Caenorhabditis elegans rpb-12, RNA Polymerase II (B) subunit

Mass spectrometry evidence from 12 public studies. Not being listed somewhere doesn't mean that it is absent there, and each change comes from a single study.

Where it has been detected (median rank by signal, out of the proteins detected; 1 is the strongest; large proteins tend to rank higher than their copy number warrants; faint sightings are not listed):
• whole body [no. 1400 of 5100 (4 studies, 1200 to 1700)]
• whole animal [no. 2100 of 4700 (2 studies, 2000 to 2100)]
• whole organism [no. 2300 of 4500 (3 studies, 1500 to 3100)]

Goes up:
• UV-B (60 mJ/cm2, 6 h) vs mock treatment [whole L1 larvae of Caenorhabditis elegans (wild type N2)]: 1.8x (n=5)
• day 5 vs day 1 of adulthood, wild type [whole adult C. elegans worms]: 2.2x (n=4)
• ncl-1 RNAi vs control RNAi at adult day 12 [whole adult Caenorhabditis elegans worms fed E. coli HT115]: 1.7x (n=5)

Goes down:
• day 6 vs day 0, wild type [insoluble protein aggregates from Caenorhabditis elegans]: quantified only in wt D0 (n=3)
• added Sip1 vs no added chaperone [insoluble fraction of lysate from non-synchronized hsp-17 deletion Caenorhabditis elegans heated at 37 °C]: 2.5x (n=4)